**PE O-20:1_22:6**

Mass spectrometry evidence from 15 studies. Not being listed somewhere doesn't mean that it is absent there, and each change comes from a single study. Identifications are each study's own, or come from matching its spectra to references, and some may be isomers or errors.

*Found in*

- liver (Mus musculus): 3 studies
- skeletal muscle (Danio rerio): 1 study
- HCT116 spheroids (Homo sapiens): 1 study
- HT-29 spheroids (Homo sapiens): 1 study
- MIA PaCa-2 cells (Homo sapiens): 1 study
- PANC-1 cells (Homo sapiens): 1 study
- adrenal gland (Mus musculus): 1 study
- brain (Mus musculus): 1 study
- brown adipose tissue (Mus musculus): 1 study
- kidney (Mus musculus): 1 study
- skeletal muscle (Mus musculus): 1 study
- small intestine (Mus musculus): 1 study
- lung airways (Mus musculus): 1 study
- lung (Mus musculus): 1 study
- lung (Mus musculus with Mycobacterium tuberculosis): 1 study
- adipose tissue (Mus musculus): 1 study
- blood plasma (Mus musculus): 1 study
- blood serum (Rattus norvegicus): 1 study
- heart (Rattus norvegicus): 1 study

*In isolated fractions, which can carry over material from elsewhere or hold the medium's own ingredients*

- skeletal muscle, mitochondria (Mus musculus): 1 study

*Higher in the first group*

- outer layer of 3D spheroid vs 2D monolayer [human HCT 116 colon carcinoma cells]: 2.2× (n=4)

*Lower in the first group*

- lauric acid-rich diet vs normal chow, both with vehicle [plasma of female mice with experimental autoimmune encephalomyelitis]: 5.8× (n=9)
- Fads2 knockout vs wild type [liver of 8-10 week old male C57BL/6J mice]: 1.9× (n=3)
- gemcitabine-resistant vs control [human Panc1 pancreatic ductal adenocarcinoma cells]: 2.5× (n=3)